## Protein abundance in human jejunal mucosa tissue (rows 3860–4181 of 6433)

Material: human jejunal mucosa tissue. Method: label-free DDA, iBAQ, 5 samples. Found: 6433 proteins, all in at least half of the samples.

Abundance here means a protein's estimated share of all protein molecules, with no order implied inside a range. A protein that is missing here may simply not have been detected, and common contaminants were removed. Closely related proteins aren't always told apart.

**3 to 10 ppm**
AARSD1, Alanyl-tRNA editing protein Aarsd1
ACSM3, Acyl-coenzyme A synthetase ACSM3, mitochondrial
ACYP1, Acylphosphatase-1
ADCK5, Uncharacterized aarF domain-containing protein kinase 5
ADGRE5, Adhesion G protein-coupled receptor E5
AFG1L, AFG1-like ATPase
AFG2B, ATPase family gene 2 protein homolog B
AGAP3, Arf-GAP with GTPase, ANK repeat and PH domain-containing protein 3
AGPAT5, 1-acyl-sn-glycerol-3-phosphate acyltransferase epsilon
AKAP1, A-kinase anchor protein 1, mitochondrial
ALG9, Alpha-1,2-mannosyltransferase ALG9
AP1S3, AP-1 complex subunit sigma-3
APOL1, Apolipoprotein L1
ARAF, Serine/threonine-protein kinase A-Raf
ARFGAP1, ADP-ribosylation factor GTPase-activating protein 1
ARHGAP27, Rho GTPase-activating protein 27
ARHGEF10L, Rho guanine nucleotide exchange factor 10-like protein
ARHGEF2, Rho guanine nucleotide exchange factor 2
ARHGEF7, Rho guanine nucleotide exchange factor 7
ARL15, ADP-ribosylation factor-like protein 15
ARRDC1, Arrestin domain-containing protein 1
ASCC2, Activating signal cointegrator 1 complex subunit 2
ATP13A3, Polyamine-transporting ATPase 13A3
ATXN2L, Ataxin-2-like protein
AURKAIP1, Small ribosomal subunit protein mS38
B3GAT3, Galactosylgalactosylxylosylprotein 3-beta-glucuronosyltransferase 3
BCAM, Basal cell adhesion molecule
BCAS1, Breast carcinoma-amplified sequence 1
Bcas2, Pre-mRNA-splicing factor SPF27
BCCIP, BRCA2 and CDKN1A-interacting protein
BCKDK, Branched-chain alpha-ketoacid dehydrogenase kinase
BCL7C, B-cell CLL/lymphoma 7 protein family member C
BOP1, Ribosome biogenesis protein BOP1
BPNT2, Golgi-resident adenosine 3',5'-bisphosphate 3'-phosphatase
BRIX1, Ribosome biogenesis protein BRX1 homolog
BUD23, 18S rRNA (guanine-N(7))-methyltransferase
C12orf57, Protein C10
C1S, Complement C1s subcomponent
C6orf132, Uncharacterized protein C6orf132
C7, Complement component C7
C8A, Complement component C8 alpha chain
CADM1, Cell adhesion molecule 1
CADM4, Cell adhesion molecule 4
CAMSAP3, Calmodulin-regulated spectrin-associated protein 3
CARNMT1, Carnosine N-methyltransferase
CASP8, Caspase-8
CAV2, Caveolin-2
CCDC43, Coiled-coil domain-containing protein 43
CCDC51, Mitochondrial potassium channel
CCNK, Cyclin-K
CD247, T-cell surface glycoprotein CD3 zeta chain
CDC42BPB, Serine/threonine-protein kinase MRCK beta
CDC42EP1, Cdc42 effector protein 1
Cdc73, Parafibromin
CDX2, Homeobox protein CDX-2
CERS6, Ceramide synthase 6
CGREF1, Cell growth regulator with EF hand domain protein 1
CHLSN, Protein cholesin
CHMP1B, Charged multivesicular body protein 1b
CHORDC1, Cysteine and histidine-rich domain-containing protein 1
CKAP5, Cytoskeleton-associated protein 5
CNOT2, CCR4-NOT transcription complex subunit 2
CNRIP1, CB1 cannabinoid receptor-interacting protein 1
COPG2, Coatomer subunit gamma-2
COX15, Heme A synthase COX15
CRLF3, Cytokine receptor-like factor 3
CRYZL1, Quinone oxidoreductase-like protein 1
CSRP2, Cysteine and glycine-rich protein 2
CSTF3, Cleavage stimulation factor subunit 3
CXADR, Coxsackievirus and adenovirus receptor
CYBRD1, Plasma membrane ascorbate-dependent reductase CYBRD1
Cyth3/Cyth2, Cytohesin-3
DAG1, Dystroglycan 1
DBR1, Lariat debranching enzyme
DCAKD, Dephospho-CoA kinase domain-containing protein
DCTD, Deoxycytidylate deaminase
DEGS2, Sphingolipid delta(4)-desaturase/C4-monooxygenase DES2
DERL3, Derlin-3
DHRS3, Short-chain dehydrogenase/reductase 3
DHX16, Pre-mRNA-splicing factor ATP-dependent RNA helicase DHX16
DHX30, ATP-dependent RNA helicase DHX30
DIS3L2, DIS3-like exonuclease 2
DNAJC10, DnaJ homolog subfamily C member 10
DOP1B, Protein DOP1B
DYM, Dymeclin
EBNA1BP2, Probable rRNA-processing protein EBP2
ECM1, Extracellular matrix protein 1
EFEMP1, EGF-containing fibulin-like extracellular matrix protein 1
ELAPOR1, Endosome/lysosome-associated apoptosis and autophagy regulator 1
EPHA1, Ephrin type-A receptor 1
ERLEC1, Endoplasmic reticulum lectin 1
EXOC3, Exocyst complex component 3
EXOC4, Exocyst complex component 4
EXOC5, Exocyst complex component 5
EXOC8, Exocyst complex component 8
EXOSC7, Exosome complex component RRP42
F12, Coagulation factor XII
F9, Coagulation factor IX
FAM20B, Glycosaminoglycan xylosylkinase
Fam50a, Protein FAM50A
FAM98A, Protein FAM98A
FARS2, Phenylalanine--tRNA ligase, mitochondrial
FBLN2, Fibulin-2
FBXW9, F-box/WD repeat-containing protein 9
FGL2, Fibroleukin
FKBP5, Peptidyl-prolyl cis-trans isomerase FKBP5
FLNC, Filamin-C
FLRT3, Leucine-rich repeat transmembrane protein FLRT3
FLVCR1, Choline/ethanolamine transporter FLVCR1
FNBP1, Formin-binding protein 1
FNDC3A, Fibronectin type-III domain-containing protein 3A
FOLR2/FOLR3, Folate receptor beta
GALC, Galactocerebrosidase
GATAD2A, Transcriptional repressor p66-alpha
GIPC1, PDZ domain-containing protein GIPC1
GNAI1, Guanine nucleotide-binding protein G(i) subunit alpha-1
Golga7, Golgin subfamily A member 7
GOLM2, Protein GOLM2
GRN, Progranulin
GTF2H4, General transcription factor IIH subunit 4
HBG1, Hemoglobin subunit gamma-1
HCK, Tyrosine-protein kinase HCK
HECTD4, Probable E3 ubiquitin-protein ligase HECTD4
HERC4, Probable E3 ubiquitin-protein ligase HERC4
HK3, Hexokinase-3
HLA-DQA1, HLA class II histocompatibility antigen, DQ alpha 1 chain
HMGCS1, Hydroxymethylglutaryl-CoA synthase, cytoplasmic
HSCB, Iron-sulfur cluster co-chaperone protein HscB
HSD17B7, 3-keto-steroid reductase/17-beta-hydroxysteroid dehydrogenase 7
HTT, Huntingtin
ICAM2, Intercellular adhesion molecule 2
IFIT3, Interferon-induced protein with tetratricopeptide repeats 3
IGF2BP3, Insulin-like growth factor 2 mRNA-binding protein 3
IGF2R, Cation-independent mannose-6-phosphate receptor
INTS5, Integrator complex subunit 5
IRF2BP2, Interferon regulatory factor 2-binding protein 2
KEAP1, Kelch-like ECH-associated protein 1
KIF2A, Kinesin-like protein KIF2A
KPNA1, Importin subunit alpha-5
LARS2, Leucine--tRNA ligase, mitochondrial
LCP2, Lymphocyte cytosolic protein 2
LILRB5, Leukocyte immunoglobulin-like receptor subfamily B member 5
LPXN, Leupaxin
LRATD2, Protein LRATD2
LRRC57, Leucine-rich repeat-containing protein 57
LSM14B, Protein LSM14 homolog B
MALSU1, Mitochondrial assembly of ribosomal large subunit protein 1
MAPKAPK3, MAP kinase-activated protein kinase 3
MARS2, Methionine--tRNA ligase, mitochondrial
MATN2, Matrilin-2
MCM4, DNA replication licensing factor MCM4
MEST, Mesoderm-specific transcript homolog protein
METTL1, tRNA (guanine-N(7)-)-methyltransferase
MFAP1, Microfibrillar-associated protein 1
MFSD3, Major facilitator superfamily domain-containing protein 3
MIA3, Transport and Golgi organization protein 1 homolog
MICALL2, MICAL-like protein 2
MICU1, Calcium uptake protein 1, mitochondrial
MLST8, Target of rapamycin complex subunit LST8
MLXIPL, Carbohydrate-responsive element-binding protein
MOB3A, MOB kinase activator 3A
MOCS1, Molybdenum cofactor biosynthesis protein 1
MOCS3, Adenylyltransferase and sulfurtransferase MOCS3
MRPL2, Large ribosomal subunit protein uL2m
MRPL3, Large ribosomal subunit protein uL3m
MRPL58, Large ribosomal subunit protein mL62
MSH2, DNA mismatch repair protein Msh2
MTARC1, Mitochondrial amidoxime-reducing component 1
MTIF2, Translation initiation factor IF-2, mitochondrial
MTIF3, Translation initiation factor IF-3, mitochondrial
MYOF, Myoferlin
NAA15, N-alpha-acetyltransferase 15, NatA auxiliary subunit
NAA50, N-alpha-acetyltransferase 50
NDUFAF1, Complex I intermediate-associated protein 30, mitochondrial
NDUFAF7, Protein arginine methyltransferase NDUFAF7, mitochondrial
NDUFB6, NADH dehydrogenase [ubiquinone] 1 beta subcomplex subunit 6
NDUFV3, NADH dehydrogenase [ubiquinone] flavoprotein 3, mitochondrial
NECTIN1, Nectin-1
NEK7, Serine/threonine-protein kinase Nek7
NGDN, Neuroguidin
NMRAL1, NmrA-like family domain-containing protein 1
NOL7, U3 small nucleolar RNA-associated protein NOL7
NPC1L1, NPC1-like intracellular cholesterol transporter 1
NRBP1, Nuclear receptor-binding protein
NT5E, 5'-nucleotidase
NUDCD1, NudC domain-containing protein 1
NUDT4, Diphosphoinositol polyphosphate phosphohydrolase 2
NUP50, Nuclear pore complex protein Nup50
NUP85, Nuclear pore complex protein Nup85
ODR4, Protein odr-4 homolog
OSBPL2, Oxysterol-binding protein-related protein 2
P4HTM, Transmembrane prolyl 4-hydroxylase
PAF1, RNA polymerase II-associated factor 1 homolog
PAWR, PRKC apoptosis WT1 regulator protein
PCBD2, Pterin-4-alpha-carbinolamine dehydratase 2
PDCL3, Phosducin-like protein 3
PDE6D, Retinal rod rhodopsin-sensitive cGMP 3',5'-cyclic phosphodiesterase subunit delta
PES1, Pescadillo homolog
PEX5, Peroxisomal targeting signal 1 receptor
PI4KA, Phosphatidylinositol 4-kinase alpha
PLA2G12A, Group XIIA secretory phospholipase A2
PLBD1, Phospholipase B-like 1
PLEKHG6, Pleckstrin homology domain-containing family G member 6
PLPP2, Phospholipid phosphatase 2
PLRG1, Pleiotropic regulator 1
PLXDC2, Plexin domain-containing protein 2
POGLUT1, Protein O-glucosyltransferase 1
POGLUT3, Protein O-glucosyltransferase 3
POLR1D, DNA-directed RNA polymerases I and III subunit RPAC2
PPFIBP2, Liprin-beta-2
PPIL1, Peptidyl-prolyl cis-trans isomerase-like 1
PPP1R3D, Protein phosphatase 1 regulatory subunit 3D
PPP4R1, Serine/threonine-protein phosphatase 4 regulatory subunit 1
PQBP1, Polyglutamine-binding protein 1
PRKAB1, 5'-AMP-activated protein kinase subunit beta-1
Prkab2, 5'-AMP-activated protein kinase subunit beta-2
PRKCA, Protein kinase C alpha type
PSMG1, Proteasome assembly chaperone 1
PSMG3, Proteasome assembly chaperone 3
PTGS1, Prostaglandin G/H synthase 1
PTK2B, Protein-tyrosine kinase 2-beta
PTP4A2, Protein tyrosine phosphatase type IVA 2
PTPN1, Tyrosine-protein phosphatase non-receptor type 1
PXMP4, Peroxisomal membrane protein 4
QRICH1, Transcriptional regulator QRICH1
RAB22A, Ras-related protein Rab-22A
RAB32, Ras-related protein Rab-32
Rab3a, Ras-related protein Rab-3A
RAB3GAP1, Rab3 GTPase-activating protein catalytic subunit
RABGAP1L, Rab GTPase-activating protein 1-like
RACGAP1, Rac GTPase-activating protein 1
RALGAPB, Ral GTPase-activating protein subunit beta
RCCD1, RCC1 domain-containing protein 1
RFT1, Man(5)GlcNAc(2)-PP-dolichol translocation protein RFT1
RIOX1, Ribosomal oxygenase 1
RMC1, Regulator of MON1-CCZ1 complex
RMND1, Required for meiotic nuclear division protein 1 homolog
Rragc/Rragd, Ras-related GTP-binding protein C
RRS1, Ribosome biogenesis regulatory protein homolog
SAA4, Serum amyloid A-4 protein
SAT2, Thialysine N-epsilon-acetyltransferase
SBF1, Myotubularin-related protein 5
SCFD2, Sec1 family domain-containing protein 2
SEL1L, Protein sel-1 homolog 1
SERINC1, Serine incorporator 1
SERPINE2, Glia-derived nexin
SGCD, Delta-sarcoglycan
SH2D3A, SH2 domain-containing protein 3A
SHFL, Shiftless antiviral inhibitor of ribosomal frameshifting protein
SIDT2, SID1 transmembrane family member 2
SIL1, Nucleotide exchange factor SIL1
SLC12A7, Solute carrier family 12 member 7
SLC12A9, Solute carrier family 12 member 9
SLC17A5, Sialin
Slc30a6, Zinc transporter 6
SLC33A1, Acetyl-coenzyme A transporter 1
SLC35B1, Solute carrier family 35 member B1
SLC44A2, Choline transporter-like protein 2
SLTM, SAFB-like transcription modulator
SMARCD2, SWI/SNF-related matrix-associated actin-dependent regulator of chromatin subfamily D member 2
Smndc1, Survival of motor neuron-related-splicing factor 30
SMPD4, Sphingomyelin phosphodiesterase 4
SMPDL3A, Cyclic GMP-AMP phosphodiesterase SMPDL3A
SNW1, SNW domain-containing protein 1
SNX7, Sorting nexin-7
SORBS2, Sorbin and SH3 domain-containing protein 2
SPAG7, Sperm-associated antigen 7
SPPL2A, Signal peptide peptidase-like 2A
SRPK1, SRSF protein kinase 1
SRRM1, Serine/arginine repetitive matrix protein 1
SRSF4, Serine/arginine-rich splicing factor 4
STING1, Stimulator of interferon genes protein
STK16, Serine/threonine-protein kinase 16
STK4, Serine/threonine-protein kinase 4
STRBP, Spermatid perinuclear RNA-binding protein
STRN4, Striatin-4
SUMF1, Formylglycine-generating enzyme
Supt4h1b/Supt4h1a, Transcription elongation factor SPT4-B
SUPV3L1, ATP-dependent RNA helicase SUPV3L1, mitochondrial
SWAP70, Switch-associated protein 70
TATDN1, Deoxyribonuclease TATDN1
TBC1D9B, TBC1 domain family member 9B
TCERG1, Transcription elongation regulator 1
THG1L, Probable tRNA(His) guanylyltransferase
THOC3, THO complex subunit 3
THOC7, THO complex subunit 7
TIMMDC1, Complex I assembly factor TIMMDC1, mitochondrial
TIPRL, TIP41-like protein
TLCD4, TLC domain-containing protein 4
TLR3, Toll-like receptor 3
TMBIM1, Protein lifeguard 3
TMEM115, Transmembrane protein 115
TMEM135, Transmembrane protein 135
TMEM164, Transmembrane protein 164
TMEM245, Transmembrane protein 245
TMEM38B, Trimeric intracellular cation channel type B
TMX3, Protein disulfide-isomerase TMX3
TMX4, Thioredoxin-related transmembrane protein 4
TOR1A, Torsin-1A
TOX4, TOX high mobility group box family member 4
TP53RK, EKC/KEOPS complex subunit TP53RK
TPBG, Trophoblast glycoprotein
TRAPPC12, Trafficking protein particle complex subunit 12
TRAPPC6B, Trafficking protein particle complex subunit 6B
TRIM23, E3 ubiquitin-protein ligase TRIM23
TRMT61A, tRNA (adenine(58)-N(1))-methyltransferase catalytic subunit TRMT61A
TRNT1, CCA tRNA nucleotidyltransferase 1, mitochondrial
TTC9C, Tetratricopeptide repeat protein 9C
UBE3C, Ubiquitin-protein ligase E3C
UGT8, 2-hydroxyacylsphingosine 1-beta-galactosyltransferase
UNC5CL, UNC5C-like protein
UQCC3, Ubiquinol-cytochrome-c reductase complex assembly factor 3
UQCC4, Ubiquinol-cytochrome c reductase complex assembly factor 4
USP15, Ubiquitin carboxyl-terminal hydrolase 15
VAMP8, Vesicle-associated membrane protein 8
VPS35L, VPS35 endosomal protein-sorting factor-like
VPS4A, Vacuolar protein sorting-associated protein 4A
WDR18, WD repeat-containing protein 18
WDR55, WD repeat-containing protein 55
YIF1B, Protein YIF1B
ZC3H11A, Zinc finger CCCH domain-containing protein 11A
ZCCHC8, Zinc finger CCHC domain-containing protein 8